# DNA polymerase delta subunit 2 (POLD2) in Homo sapiens [P49005] (entries 1 to 203 of 609)

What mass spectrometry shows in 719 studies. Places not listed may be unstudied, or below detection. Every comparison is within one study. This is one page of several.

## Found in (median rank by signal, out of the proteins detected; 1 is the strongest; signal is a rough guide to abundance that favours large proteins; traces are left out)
SCaBER cells: no. 910 of 5400 (1 study)
ventricular zone: no. 750 of 2600 (1 study)
SNU-387 cells: no. 1200 of 6300 (2 studies, 260 to 2200)
UM-UC-3 cells: no. 1100 of 4100 (2 studies, 610 to 1600)
MUTZ-3 cells: no. 1100 of 4200 (1 study)
lymphoma cell lines: no. 1700 of 9100 (1 study)
bronchial epithelial cells: no. 1100 of 3700 (1 study)
LP-1 cells: no. 1600 of 8100 (1 study)
MOLT-4 cells: no. 1400 of 5600 (2 studies, 1000 to 1700)
HL-60 cells: no. 1300 of 5400 (5 studies, 530 to 1600)
soleus muscle: no. 1400 of 5800 (1 study)
brain organoids (Homo sapiens with Oropouche virus): no. 1400 of 5200 (1 study)
cervical squamous cell carcinoma cells: no. 1500 of 6300 (1 study)
OPM-2 cells: no. 1700 of 8100 (1 study)
JeKo-1 cells: no. 1500 of 5500 (1 study)
LM3 cells: no. 1400 of 5300 (1 study)
iPSC-derived cardiomyocytes: no. 1900 of 8600 (2 studies, 1400 to 2300)
SK-HEP-1 cells: no. 1200 of 3600 (1 study)
HaCaT cells (Homo sapiens with Human alphaherpesvirus 1): no. 1500 of 5800 (1 study)
U1 cells (Homo sapiens with Human immunodeficiency virus 1): no. 1700 of 6400 (1 study)
ML-2 cells: no. 1600 of 5800 (1 study)
NT2-D1 cells: no. 1500 of 4800 (1 study)
QBI-293 cells: no. 1800 of 7000 (1 study)
PLB-985 cells: no. 1700 of 5900 (1 study)
telencephalic organoids: no. 1700 of 5900 (1 study)
IGROV1 cells: no. 1600 of 5200 (1 study)
cultured cancer cells: no. 2000 of 8300 (1 study)
CD34+ hematopoietic stem/progenitor cells: no. 1900 of 7000 (1 study)
neural progenitor cells: no. 2000 of 7300 (3 studies, 1800 to 2600)
H1299 cells: no. 2000 of 7300 (3 studies, 540 to 2100)
A2780 cells: no. 2000 of 7300 (3 studies, 1200 to 2500)
mobilized peripheral blood CD34+ cells: no. 2100 of 8300 (1 study)
MV4-11 cells: no. 1900 of 6300 (6 studies, 1200 to 2200)
mammary epithelial and breast cancer cell lines: no. 1500 of 4300 (1 study)
ES-2 cells: no. 1600 of 4800 (1 study)
EBC-1 cells: no. 1600 of 5000 (2 studies, 1300 to 2000)
PANC-1 and stellate cell co-culture: no. 1100 of 2200 (1 study)
HFFF-TERT fibroblasts (Homo sapiens with human cytomegalovirus): no. 1800 of 5800 (1 study)
KG-1a cells: no. 1800 of 6000 (1 study)
SK-N-BE(2)-C cells: no. 1600 of 4700 (1 study)
Merkel cell carcinoma xenograft tumor (Homo sapiens with Mus musculus): no. 2500 of 11000 (1 study)
neural stem cells: no. 2200 of 8400 (2 studies, 1600 to 2700)
HCCLM3 cells: no. 1800 of 5800 (1 study)
U937 cells: no. 1700 of 5400 (6 studies, 990 to 2500)
AC16 cells: no. 1900 of 6500 (2 studies, 1500 to 2300)
KARPAS-45 cells: no. 1400 of 3400 (1 study)
NCI-H660 cells: no. 2300 of 9500 (1 study)
KBM-7 cells: no. 2100 of 7500 (1 study)
OCI-AML2 cells: no. 1800 of 5200 (2 studies, 1300 to 2200)
WaGa cells (Homo sapiens with Merkel cell polyomavirus): no. 1600 of 4200 (1 study)
ALL-SIL cells: no. 1400 of 3300 (1 study)
HAP1 cells: no. 2000 of 7000 (12 studies, middle half 1600 to 2200)
cancer cell lines: no. 2100 of 6900 (2 studies, 1400 to 2700)
RPMI-8226 cells: no. 1900 of 6200 (2 studies, 1700 to 2100)
HT-29 cells: no. 2100 of 7500 (5 studies, 1700 to 2800)
NALM-6 cells: no. 2200 of 8100 (1 study)
PeTa cells: no. 1500 of 3700 (1 study)
MOLM-13 cells: no. 1700 of 4800 (4 studies, 1100 to 2300)
A549 cells (Homo sapiens with Influenza B virus): no. 1800 of 5300 (1 study)
DU145 cells: no. 2000 of 6200 (2 studies, 1800 to 2200)
EOL-1 cells: no. 1900 of 5900 (1 study)
Jurkat cells: no. 2000 of 6200 (17 studies, middle half 1700 to 2300)
OE33 cells: no. 1700 of 4600 (2 studies, 880 to 2500)
THP-1 cells (Homo sapiens with Semliki Forest virus): no. 1800 of 4900 (1 study)
MDA-MB-468 cells: no. 1900 of 5600 (5 studies, 1600 to 2900)
patient-derived glioblastoma cells: no. 1600 of 4100 (1 study)
HaCaT cells: no. 2100 of 7100 (4 studies, 1500 to 2800)
NB4 cells: no. 2000 of 6000 (1 study)
MO3.13 cells: no. 1300 of 2400 (2 studies, 1100 to 1400)
Mono-Mac-6 cells: no. 2000 of 6000 (1 study)
Ramos cells: no. 1700 of 4500 (5 studies, 1500 to 2200)
COR-L24 cells: no. 2400 of 8500 (1 study)
THP-1 cells: no. 1900 of 5500 (14 studies, middle half 1500 to 2300)
T-ALL cells: no. 1800 of 4800 (2 studies, 970 to 2600)
SW620 cells: no. 2100 of 6700 (4 studies, 1700 to 2600)
pluripotent stem cells: no. 1900 of 5600 (1 study)
MD55A3 cells: no. 2300 of 7700 (1 study)
BJ-5ta cells: no. 2100 of 6400 (1 study)
leukemic stem/progenitor cells: no. 2300 of 7800 (1 study)
SW480 cells: no. 2100 of 6700 (8 studies, middle half 1800 to 2300)
SCC13 cells: no. 1700 of 4400 (1 study)
Kasumi-1 cells: no. 1800 of 4500 (3 studies, 940 to 2200)
SUP-T1 cells: no. 1400 of 2700 (2 studies, 1300 to 1500)
PL-21 cells: no. 2000 of 5700 (1 study)
T24 cells: no. 2000 of 5700 (3 studies, 1600 to 2700)
jejunal enteroids: no. 2200 of 6700 (1 study)
melanoma cells: no. 2300 of 7400 (1 study)
SNU-C5 cells (Homo sapiens with Escherichia coli): no. 2500 of 9100 (1 study)
A549 cells (Homo sapiens with Human adenovirus C serotype 5): no. 2000 of 5600 (1 study)
H9 embryonic stem cells: no. 1800 of 4600 (1 study)
MOLT-16 cells: no. 1600 of 3400 (1 study)
induced pluripotent stem cells: no. 2300 of 7300 (17 studies, middle half 1700 to 2600)
HEK293A cells: no. 1800 of 4400 (1 study)
P12-ICHIKAWA cells: no. 1600 of 3300 (1 study)
LX-2 cells: no. 2300 of 7300 (2 studies, 2100 to 2500)
PEER cells: no. 1600 of 3400 (1 study)
KYSE-270 cells: no. 2500 of 8300 (1 study)
embryonic stem cells: no. 2300 of 7100 (6 studies, 1800 to 4000)
SeAx cells: no. 1600 of 3500 (1 study)
NCH82 cells: no. 1400 of 2600 (1 study)
MM6 cells: no. 2100 of 5900 (1 study)
neural stem cell spheroids: no. 1400 of 2600 (1 study)
ME-1 cells: no. 2100 of 5800 (1 study)
1321N1 cells: no. 2900 of 11000 (1 study)
A673 cells: no. 2100 of 5900 (2 studies, 2100 to 2200)
OCI-AML5 cells: no. 2100 of 5900 (1 study)
iPSC-derived midbrain progenitor cells: no. 2300 of 6700 (1 study)
CCRF-CEM cells: no. 1700 of 3600 (1 study)
U2OS cells: no. 2300 of 6500 (14 studies, middle half 1800 to 2600)
Ewing sarcoma cells: no. 2400 of 7300 (1 study)
A549 cells (Homo sapiens with Influenza A virus): no. 2100 of 5600 (3 studies, 2100 to 3000)
germinal vesicle oocytes: no. 2200 of 6000 (1 study)
RC-K8 cells: no. 2500 of 7800 (1 study)
glioma stem cells: no. 2400 of 7000 (3 studies, 680 to 3400)
D283 Med cells: no. 2700 of 9600 (1 study)
MKL-1 cells (Homo sapiens with Merkel cell polyomavirus): no. 1800 of 3900 (1 study)
NIH:OVCAR-3 cells: no. 2000 of 4900 (1 study)
HUVEC-CS cells: no. 2200 of 5900 (1 study)
NCI-H23 cells: no. 2200 of 6100 (2 studies, 2100 to 2300)
OECM-1 cells: no. 2300 of 6700 (1 study)
triple-negative breast cancer cells: no. 1400 of 2300 (1 study)
SKM-1 cells: no. 2200 of 6000 (1 study)
H4 cells: no. 2100 of 5100 (1 study)
CD34+ bone marrow cells: no. 1800 of 4100 (1 study)
A431 cells: no. 2600 of 7900 (3 studies, 1800 to 2900)
OCI-Ly1 cells: no. 2600 of 7900 (1 study)
T cells: no. 1900 of 4400 (3 studies, 1200 to 2900)
VM-Cub-1 cells: no. 1400 of 2400 (1 study)
cerebral organoids: no. 2400 of 6800 (5 studies, 1000 to 4000)
HEK293 cells: no. 2300 of 6400 (41 studies, middle half 2000 to 2600)
HEK293T cells: no. 2200 of 5500 (40 studies, middle half 1600 to 2600)
2-cell embryo: no. 2300 of 6100 (1 study)
RS4;11 cells: no. 2200 of 5800 (1 study)
BLM cells: no. 2600 of 7700 (1 study)
iPSC-derived macrophages: no. 2500 of 7200 (2 studies, 2200 to 2800)
medulloblastoma: no. 2600 of 7700 (2 studies, 2400 to 2800)
A549 cells: no. 2400 of 6700 (22 studies, middle half 2200 to 2700)
PNT1A cells: no. 2200 of 5300 (1 study)
KG-1 cells: no. 2300 of 6000 (1 study)
SW1990 cells: no. 2500 of 7000 (1 study)
HLE-B3 cells: no. 2000 of 4600 (1 study)
U251 cells: no. 2200 of 5400 (3 studies, 2200 to 2600)
lung adenocarcinoma cells: no. 2500 of 7100 (2 studies, 550 to 4500)
OE19 cells: no. 1700 of 3200 (1 study)
cortical organoids: no. 1700 of 3400 (1 study)
Expi293F cells: no. 1700 of 3400 (1 study)
HMy2.C1R cells: no. 2600 of 7700 (1 study)
iPSC-derived cardiac cells: no. 2500 of 6800 (1 study)
KMS-34 cells: no. 2100 of 4700 (1 study)
iPS cells: no. 1900 of 3800 (4 studies, 1500 to 3100)
H4 neuroglioma cells: no. 1800 of 3500 (1 study)
SNU-423 cells: no. 2500 of 6600 (1 study)
SNU-C5 cells: no. 2700 of 8000 (1 study)
MM.1S cells: no. 2300 of 5600 (8 studies, middle half 2000 to 2400)
bladder cancer cell lines: no. 2100 of 4900 (1 study)
NCI-H1568 cells: no. 2600 of 7200 (1 study)
SD-1 cells: no. 2300 of 5700 (1 study)
OVSAHO cells: no. 2200 of 5000 (1 study)
prostate cancer cells: no. 2800 of 8400 (2 studies, 2300 to 3300)
keratinocytes: no. 2000 of 4200 (2 studies, 1900 to 2100)
MelJuSo cells: no. 2200 of 5000 (2 studies, 2000 to 2400)
colon organoids: no. 2300 of 5400 (2 studies, 2100 to 2500)
medulloblastoma tumor: no. 2800 of 8300 (1 study)
WPMY-1 cells: no. 1700 of 3100 (1 study)
LOUCY cells: no. 1900 of 3600 (1 study)
HPB-ALL cells: no. 1800 of 3200 (1 study)
OV81.2 cells: no. 2700 of 7200 (1 study)
SK-N-BE(2) cells: no. 2500 of 6600 (2 studies, 2500 to 2600)
peripheral blood AML blasts: no. 2300 of 5500 (1 study)
tumor pericytes: no. 2300 of 5600 (1 study)
Huh7 cells (Homo sapiens with MERS coronavirus): no. 2600 of 6900 (1 study)
CD4+ T cells: no. 2800 of 7700 (2 studies, 2500 to 3100)
HSB-2 cells: no. 1800 of 3300 (1 study)
MDA-MB-231 cells: no. 2400 of 5700 (22 studies, middle half 2200 to 3000)
teratoma: no. 1900 of 3400 (1 study)
SUM159PT cells: no. 2400 of 5600 (5 studies, 1900 to 3300)
epithelial cells: no. 1700 of 2900 (1 study)
trophectoderm-like cells: no. 3000 of 8600 (1 study)
HEK293 Flp-In cells: no. 2900 of 8400 (1 study)
iPSC-derived podocytes: no. 1900 of 3400 (1 study)
brainstem organoids: no. 1800 of 3000 (1 study)
VCaP cells: no. 2500 of 6300 (2 studies, 1900 to 3200)
T-REx-293 cells: no. 2700 of 7100 (2 studies, 2100 to 3300)
SU.86.86 cells: no. 2900 of 7900 (1 study)
MCF-7 cells: no. 2600 of 6400 (21 studies, middle half 2100 to 3300)
Hep3B2.1-7 cells: no. 2600 of 6600 (1 study)
VL-17A cells: no. 2500 of 6100 (1 study)
SK-MEL-147 cells: no. 2900 of 8000 (1 study)
293T cells: no. 2800 of 7600 (1 study)
KM12SM cells: no. 2700 of 6700 (1 study)
Flp-In 293 cells: no. 2800 of 7700 (1 study)
low-grade serous ovarian cancer cells: no. 1900 of 3400 (1 study)
MFM223 and MDA-MB-231 cells: no. 2700 of 6900 (1 study)
SUIT-2 cells: no. 1600 of 2500 (1 study)
293T cells (Homo sapiens with Severe acute respiratory syndrome coronavirus 2): no. 2800 of 7600 (1 study)
EA.hy926 cells: no. 2900 of 7900 (2 studies, 2700 to 3100)
H460 cells: no. 2600 of 6500 (1 study)
naive pluripotent stem cells: no. 2100 of 4300 (1 study)
enteroids: no. 2600 of 6300 (1 study)
A431/CCKBR cells: no. 1900 of 3500 (1 study)
H441 cells: no. 2900 of 7700 (2 studies, 1900 to 3800)
K562 cells: no. 2600 of 6200 (20 studies, middle half 1900 to 2900)
Ishikawa cells: no. 2700 of 6800 (1 study)